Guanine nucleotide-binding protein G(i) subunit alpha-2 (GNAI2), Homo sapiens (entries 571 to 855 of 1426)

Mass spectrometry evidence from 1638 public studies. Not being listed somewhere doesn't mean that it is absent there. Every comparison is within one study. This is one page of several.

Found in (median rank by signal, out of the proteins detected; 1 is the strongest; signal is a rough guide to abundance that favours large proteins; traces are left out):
pelvis	#840 of 5400 (1 study)
pericytes	#920 of 6500 (1 study)
metastatic tumor	#520 of 2100 (1 study)
tumor-associated macrophages	#790 of 4700 (2 studies, 100 to 1500)
iPSC-derived retinal pigment epithelium	#1000 of 7600 (1 study)
MDA-MB-435 cells	#520 of 2000 (1 study)
LP-1 cells	#1000 of 8100 (1 study)
pleura	#860 of 5500 (1 study)
double-positive cells	#880 of 5800 (1 study)
MCF10A cells	#680 of 3400 (9 studies, middle half 520 to 1100)
intracranial artery	#240 of 420 (1 study)
liver spheroids	#710 of 3700 (2 studies, 540 to 880)
breast cell lines	#570 of 2300 (1 study)
brain capillary	#230 of 390 (1 study)
seminal vesicle	#500 of 1800 (1 study)
BLM cells	#1000 of 7700 (1 study)
Panc-1 cells	#910 of 5900 (7 studies, 340 to 1500)
2102Ep cells	#670 of 3200 (1 study)
MD55A3 cells	#1000 of 7700 (1 study)
DU145 cells	#940 of 6200 (2 studies, 620 to 1300)
cervix	#260 of 460 (1 study)
vertebra	#900 of 5700 (1 study)
SCaBER cells	#880 of 5400 (1 study)
SK-N-BE(2) cells	#980 of 6600 (2 studies, 480 to 1500)
urine	#510 of 1700 (6 studies, 140 to 1000)
Hs 766T cells	#630 of 2700 (1 study)
HCT116 cells	#880 of 5300 (31 studies, middle half 650 to 1300)
amniotic fluid cells	#570 of 2200 (2 studies, 310 to 830)
pancreatic stroma	#550 of 2000 (1 study)
pancreatic cancer cells	#970 of 6300 (3 studies, 810 to 2600)
bone marrow stromal cells	#650 of 2800 (2 studies, 330 to 980)
synovial membrane	#1000 of 7000 (1 study)
medulloblastoma	#1100 of 7700 (2 studies, 710 to 1400)
epithelial cells	#660 of 2900 (1 study)
HPAC cells	#810 of 4300 (2 studies, 420 to 1200)
tumor	#970 of 6200 (1 study)
HFF cells infected with parasites (Toxoplasma gondii with Homo sapiens)	#780 of 4000 (1 study)
SK-HEP-1 cells	#750 of 3600 (1 study)
Patu-T cells	#660 of 2800 (1 study)
HFFF-TERT fibroblasts (Homo sapiens with Vaccinia virus)	#1000 of 6900 (2 studies, 1000 to 1100)
HAP1 cells	#1000 of 7000 (11 studies, middle half 750 to 1400)
primary hepatocytes	#880 of 4900 (3 studies, 690 to 1300)
22Rv1 cells	#900 of 5100 (8 studies, middle half 490 to 1300)
gastric cancer cell lines	#1100 of 7500 (1 study)
Caki-1 cells	#670 of 2800 (2 studies, 530 to 810)
hepatocytes	#750 of 3500 (7 studies, 550 to 1100)
bone marrow leukemic blasts	#590 of 2200 (1 study)
intestine	#620 of 2400 (2 studies, 220 to 1000)
HSC-6 cells	#720 of 3200 (1 study)
SF188 cells	#670 of 2800 (1 study)
HK-2 cells (Homo sapiens with Severe acute respiratory syndrome coronavirus 2)	#840 of 4300 (1 study)
SW48 cells	#740 of 3400 (1 study)
saliva	#350 of 750 (6 studies, 270 to 400)
myocardium	#690 of 2800 (1 study)
testis	#580 of 2000 (1 study)
SiHa cells (Homo sapiens with Human papillomavirus type 16)	#820 of 3900 (1 study)
HFFF-TERT fibroblasts (Homo sapiens with human cytomegalovirus)	#990 of 5800 (1 study)
AMO-1 cells	#950 of 5300 (1 study)
U1 cells (Homo sapiens with Human immunodeficiency virus 1)	#1100 of 6400 (1 study)
liver microtissues	#480 of 1300 (1 study)
tear fluid and conjunctival cells	#440 of 1100 (1 study)
CFPAC-1 cells	#630 of 2300 (1 study)
sperm	#760 of 3300 (8 studies, middle half 570 to 1400)
cortical plate	#670 of 2600 (1 study)
Huh7 xenograft tumor (Homo sapiens with Mus musculus)	#880 of 4400 (1 study)
epidermis	#600 of 2100 (4 studies, 240 to 1700)
neurons	#1000 of 5800 (1 study)
NCI-H838 cells	#750 of 3100 (1 study)
Flp-In T-REx 293 cells	#1200 of 8300 (1 study)
peripheral nerve	#290 of 450 (1 study)
NCI-H292 cells	#610 of 2000 (1 study)
skeletal muscle fibers	#580 of 1800 (5 studies, 450 to 1400)
bone marrow plasma cells	#860 of 3900 (1 study)
Ramos cells	#920 of 4500 (5 studies, 730 to 1500)
MO3.13 cells	#680 of 2400 (2 studies, 420 to 940)
AsPC-1 cells	#870 of 4000 (3 studies, 520 to 1300)
HFFF-TERT fibroblasts	#1100 of 6900 (2 studies, 1100 to 1200)
meninges	#730 of 2800 (2 studies, 91 to 1400)
renal proximal tubular epithelial cells (Homo sapiens with BK polyomavirus)	#1200 of 7500 (1 study)
entorhinal cortex	#970 of 4800 (1 study)
adrenal medulla	#690 of 2400 (1 study)
RKO cells	#1000 of 5200 (9 studies, middle half 740 to 1700)
blastocyst	#1100 of 5800 (1 study)
left ventricle	#960 of 4700 (4 studies, 730 to 1200)
LUHMES cells	#980 of 4700 (2 studies, 940 to 1000)
hematopoietic stem cells	#840 of 3500 (1 study)
soleus muscle	#980 of 4700 (2 studies, 730 to 1200)
synovial fluid	#320 of 490 (1 study)
telencephalic organoids	#1100 of 5900 (1 study)
renal proximal tubular epithelial cells	#1200 of 7500 (1 study)
heart left ventricle	#910 of 4000 (4 studies, 750 to 1800)
SK-MEL-2 cells	#1300 of 8000 (1 study)
D283 Med cells	#1400 of 9600 (1 study)
gingival crevicular fluid	#430 of 880 (1 study)
A549 cells (Homo sapiens with Influenza A virus)	#1300 of 8600 (3 studies, 780 to 2400)
MFM223 and MDA-MB-231 cells	#1200 of 6900 (1 study)
CHLA-266 cells	#760 of 2700 (1 study)
fibroblasts (Homo sapiens with Murine respirovirus)	#1200 of 7300 (1 study)
SUM159PT cells	#1100 of 5600 (6 studies, 660 to 3300)
SK-MEL-239 cells	#1000 of 4700 (1 study)
NIH:OVCAR-3 cells	#1000 of 4900 (1 study)
HPDE cells	#740 of 2500 (1 study)
U937 cells	#1100 of 5800 (5 studies, 380 to 1200)
OE33 cells	#1000 of 4600 (2 studies, 930 to 1100)
SCC13 cells	#980 of 4400 (1 study)
THP-1 cells (Homo sapiens with Mycobacterium marinum)	#830 of 3100 (1 study)
gastric tumor tissue	#580 of 1500 (1 study)
vertebra bone marrow	#1100 of 5400 (1 study)
HT-29 cells	#1300 of 7100 (6 studies, 880 to 3000)
CaOV3 cells	#1100 of 5000 (1 study)
pericytes (Homo sapiens with Human immunodeficiency virus 1 with Severe acute respiratory syndrome coronavirus 2)	#1200 of 6500 (1 study)
HaCaT cells	#1100 of 4900 (6 studies, 320 to 2400)
pancreatic duct-like organoids	#1100 of 5200 (2 studies, 810 to 1400)
limbal epithelial stem cells	#970 of 4100 (1 study)
colon organoids	#880 of 3300 (3 studies, 410 to 910)
OE19 cells	#870 of 3200 (1 study)
SH-SY5Y cells	#1300 of 7300 (14 studies, middle half 1100 to 1800)
PSN1 cells	#1400 of 8900 (1 study)
ERα-CALUX cells	#1100 of 4700 (1 study)
interventricular septum	#1100 of 5400 (1 study)
upper respiratory tract swabs (Homo sapiens with Severe acute respiratory syndrome coronavirus 2)	#540 of 1200 (1 study)
H292 cells	#630 of 1700 (1 study)
LS174T cells	#1100 of 4700 (2 studies, 820 to 1300)
subplate	#450 of 830 (1 study)
epidermis of skin equivalent	#940 of 3700 (1 study)
TIG-3 cells	#1300 of 6700 (1 study)
trophoblast stem cells	#1000 of 4400 (1 study)
SCC-25 cells	#900 of 3300 (1 study)
OMM2.3 cells	#900 of 3300 (1 study)
JHOC-5 cells	#1300 of 6900 (2 studies, 670 to 1900)
OMM2.5 cells	#920 of 3400 (1 study)
embryoid bodies	#1400 of 7200 (1 study)
pericytes (Homo sapiens with Severe acute respiratory syndrome coronavirus 2)	#1300 of 6500 (1 study)
MIA PaCa-2 cells	#1100 of 5100 (11 studies, middle half 850 to 1700)
tear fluid	#830 of 2700 (4 studies, 430 to 1100)
HepG2 cells	#1200 of 6000 (20 studies, middle half 750 to 1400)
pancreas	#960 of 3600 (6 studies, 670 to 1900)
NT2-D1 cells	#1100 of 4800 (1 study)
differentiated SH-SY5Y cells	#590 of 1300 (1 study)
luminal progenitor cells	#1300 of 5800 (1 study)
myoblasts	#850 of 2700 (2 studies, 350 to 1400)
medulloblastoma tumor	#1500 of 8300 (1 study)
NUGC-4 cells	#790 of 2300 (1 study)
OCI-Ly1 cells	#1500 of 7900 (1 study)
786-O cells	#720 of 1900 (2 studies, 520 to 930)
ChiPS4 cells	#1000 of 3900 (1 study)
MNT-1 cells	#1300 of 5800 (2 studies, 670 to 1900)
2-cell embryo	#1300 of 6100 (1 study)
A549-ACE2 cells (Homo sapiens with Severe acute respiratory syndrome-related coronavirus)	#1300 of 5700 (1 study)
germinal vesicle oocytes	#1300 of 6000 (1 study)
cerebellar white matter	#500 of 890 (1 study)
nucleus pulposus	#490 of 830 (1 study)
HEK293 cells	#1300 of 6100 (43 studies, middle half 740 to 1800)
Kasumi-1 cells	#1200 of 5000 (2 studies, 430 to 2000)
PL45 cells	#850 of 2500 (1 study)
BT-20 cells	#1300 of 6000 (2 studies, 600 to 2000)
pancreatic ductal adenocarcinoma cells	#650 of 1400 (1 study)
naive pluripotent stem cells	#1100 of 4300 (1 study)
anterior lens capsule	#1300 of 5500 (1 study)
nasal mucosa	#850 of 2400 (2 studies, 320 to 1400)
CA1 region of hippocampus	#1300 of 5300 (1 study)
imBMEP-A cells	#1000 of 3500 (1 study)
T-REx-293 cells	#1500 of 7100 (2 studies, 1100 to 1900)
iPSC-derived neural stem cells (Homo sapiens with Dengue virus)	#680 of 1500 (1 study)
NP/inner annulus fibrosus	#560 of 990 (1 study)
iPSC-derived neural stem cells	#690 of 1500 (1 study)
OSU-CLL cells	#520 of 840 (1 study)
MCF-7 cells	#1200 of 4600 (30 studies, middle half 870 to 1900)
HEK293T cells	#1300 of 5600 (38 studies, middle half 990 to 1900)
NCI-H2030 cells	#1400 of 6500 (2 studies, 770 to 2100)
A549 cells	#1500 of 6700 (22 studies, middle half 1200 to 1900)
kidney tubules	#1300 of 5000 (1 study)
iPSC-derived neural stem cells (Homo sapiens with Zika virus)	#690 of 1500 (1 study)
A431/CCKBR cells	#1100 of 3500 (1 study)
H1688 cells	#840 of 2200 (1 study)
decidua	#790 of 1900 (1 study)
neuroblastoma cells	#520 of 800 (1 study)
breast lobules	#550 of 900 (1 study)
DLD-1 cells	#1100 of 3800 (9 studies, middle half 1100 to 1300)
cervical squamous cell carcinoma cells	#1500 of 6300 (1 study)
fibroblasts (Homo sapiens with human cytomegalovirus)	#1500 of 6600 (1 study)
urothelial cells	#1600 of 7500 (1 study)
spinal cord	#530 of 820 (1 study)
striatum	#540 of 840 (1 study)
BT12 cells	#910 of 2400 (1 study)
urothelial cells (Homo sapiens with BK polyomavirus)	#1600 of 7500 (1 study)
A549-ACE2 cells	#1400 of 5700 (3 studies, 1200 to 2700)
CHP-212 cells	#820 of 1900 (1 study)
cartilage chondrocytes	#1000 of 3100 (1 study)
iPSC-derived podocytes	#1100 of 3400 (1 study)
HFFF-TERT fibroblasts (Homo sapiens with Human betaherpesvirus 5)	#1600 of 7000 (2 studies, 960 to 2200)
EBC-1 cells	#1400 of 5000 (2 studies, 1200 to 1500)
dorsal subventricular zone	#540 of 770 (1 study)
PeTa cells	#1200 of 3700 (1 study)
SK-N-BE(2) cells (Homo sapiens with Human alphaherpesvirus 3)	#1500 of 5600 (1 study)
SNU-423 cells	#1600 of 6600 (1 study)
LM2 cells	#1700 of 7400 (1 study)
Huh7 cells	#1700 of 7300 (10 studies, middle half 630 to 2600)
IGROV1 cells	#1400 of 5200 (1 study)
A549-ACE2 cells (Homo sapiens with Severe acute respiratory syndrome coronavirus 2)	#1500 of 5700 (3 studies, 1300 to 2700)
colorectal adenoma	#1400 of 5200 (2 studies, 910 to 2000)
HepAD38 cells	#1300 of 4400 (1 study)
Calu-3 cells (Homo sapiens with Severe acute respiratory syndrome coronavirus 2)	#1700 of 7400 (4 studies, 1000 to 2300)
HEK293A cells	#1300 of 4400 (1 study)
SU-DIPGXIII cells	#1000 of 2600 (1 study)
BT-474 cells	#1700 of 7300 (2 studies, 1200 to 2200)
WM-266-4 cells	#1000 of 2500 (1 study)
cultured breast cell line	#1700 of 6900 (1 study)
skull bone marrow	#1400 of 4300 (1 study)
HCA2 fibroblasts	#910 of 2000 (1 study)
iPSC-derived neuronal cells	#1800 of 7600 (1 study)
Panc 10.05 cells	#1500 of 5500 (1 study)
A549 cells (Homo sapiens with Severe acute respiratory syndrome coronavirus 2)	#1600 of 6000 (2 studies, 630 to 2600)
urothelial tumor cells	#1300 of 3700 (1 study)
A2780 cells	#1800 of 7300 (3 studies, 1700 to 2100)
BPH1 cells	#850 of 1600 (1 study)
prostate tumor xenograft	#820 of 1500 (1 study)
tubulointerstitium	#760 of 1300 (1 study)
diffuse intrinsic pontine glioma cells	#1100 of 2600 (1 study)
HGEK-16 gingival keratinocytes (Homo sapiens with Aggregatibacter actinomycetemcomitans)	#1300 of 3300 (1 study)
mesangial cells	#1800 of 6800 (1 study)
NB1 cells	#2000 of 8300 (2 studies, 1100 to 2900)
HGEK-16 gingival keratinocytes (Homo sapiens with Aggregatibacter aphrophilus)	#1300 of 3300 (1 study)
A549 cells (Homo sapiens with Human adenovirus C serotype 5)	#1700 of 5600 (1 study)
lymph node	#1000 of 2000 (1 study)
NCI-H1568 cells	#1900 of 7200 (1 study)
1BR3-hTERT cells	#1900 of 7400 (1 study)
dental plaque (microbial community with Homo sapiens)	#1100 of 2500 (1 study)
Huh1 cells	#1700 of 5900 (2 studies, 1400 to 2000)
maternal-fetal contact region	#780 of 1200 (1 study)
MKL-1 cells (Homo sapiens with Merkel cell polyomavirus)	#1400 of 3900 (1 study)
OKF6/TERT1 cells	#1500 of 4100 (1 study)
skeletal muscle	#1200 of 2700 (11 studies, middle half 990 to 1300)
pelvis bone marrow	#1700 of 5500 (1 study)
SeAx cells	#1400 of 3500 (1 study)
SNU-C5 cells (Homo sapiens with Escherichia coli)	#2200 of 9100 (1 study)
THP-1 macrophages (Homo sapiens with Vaccinia virus)	#2000 of 7200 (1 study)
HGEK-16 gingival keratinocytes	#1300 of 3100 (1 study)
K562 cells	#1900 of 6500 (20 studies, middle half 1000 to 2900)
lymph node perfusate	#920 of 1500 (1 study)
A549 cells (Homo sapiens with Simian adenovirus Y25 with Severe acute respiratory syndrome coronavirus 2)	#1900 of 6400 (1 study)
LS180 cells	#2500 of 11000 (1 study)
ABC-1 cells	#1400 of 3300 (1 study)
HGEK-16 gingival keratinocytes (Homo sapiens with Aggregatibacter aphrophilus with Aggregatibacter actinomycetemcomitans)	#1400 of 3300 (1 study)
OVSAHO cells	#1700 of 5000 (1 study)
type 1 skeletal muscle fibers	#1000 of 1900 (1 study)
SNU-C5 cells	#2200 of 8000 (1 study)
tumor interstitial fluid	#1200 of 2200 (1 study)
HEK293 Flp-In cells	#2300 of 8400 (1 study)
SKOV3-IP1 cells	#2000 of 6300 (1 study)
1411H cells	#1200 of 2100 (1 study)
Calu-3 cells	#2200 of 7400 (2 studies, 2000 to 2500)
T47D cells	#1800 of 4700 (4 studies, 710 to 2100)
skull	#1700 of 4200 (2 studies, 1100 to 2300)
dorsolateral prefrontal cortex	#1400 of 2800 (1 study)
GP2d cells	#2100 of 6200 (1 study)
RERF-LC-KJ cells	#1600 of 3300 (1 study)
A549-hACE2 cells	#2200 of 6700 (1 study)
H1944 cells	#1400 of 2700 (1 study)
A549-hACE2 cells (Homo sapiens with Severe acute respiratory syndrome coronavirus 2)	#2200 of 6700 (1 study)
LNCaP cells	#2200 of 6400 (4 studies, 1300 to 2900)
hippocampal graft (Homo sapiens with Mus musculus)	#2400 of 7600 (1 study)
OCI cells	#1500 of 2900 (1 study)
Hep3B2.1-7 cells	#2300 of 6600 (1 study)
urothelial tumoroids	#1700 of 3800 (1 study)
Huh7 cells (Homo sapiens with Dengue virus)	#1200 of 1800 (1 study)
colorectal cancer organoids	#2300 of 6200 (3 studies, 1700 to 2700)
Huh7 cells (Homo sapiens with Poliovirus)	#1200 of 1800 (1 study)
HCT-15 cells	#2200 of 5900 (2 studies, 1300 to 3100)
Huh7 cells (Homo sapiens with Zika virus)	#1200 of 1800 (1 study)
B-ALL cells	#1200 of 1800 (1 study)
stem cell-derived islets	#2000 of 4700 (1 study)
type 2 skeletal muscle fibers	#1300 of 1900 (1 study)
Huh-7 Lunet cells	#1500 of 2700 (1 study)
A549 cells (Homo sapiens with Influenza B virus)	#2200 of 5300 (1 study)
osteoblasts	#2600 of 7100 (1 study)
SW1463 cells	#2800 of 8600 (1 study)
C1R cells	#1400 of 2200 (1 study)
UPMD2 cells	#1800 of 3200 (1 study)
HaCaT cells (Homo sapiens with Human alphaherpesvirus 1)	#2500 of 5800 (1 study)
92-1 cells	#1800 of 2900 (1 study)
KM12 cells	#2700 of 6700 (1 study)
cancer cell lines	#2700 of 6600 (1 study)
Caco-2 cells (Homo sapiens with Severe acute respiratory syndrome coronavirus 2)	#2700 of 6300 (2 studies, 2400 to 2900)
Flp-In 293 cells	#2900 of 7700 (1 study)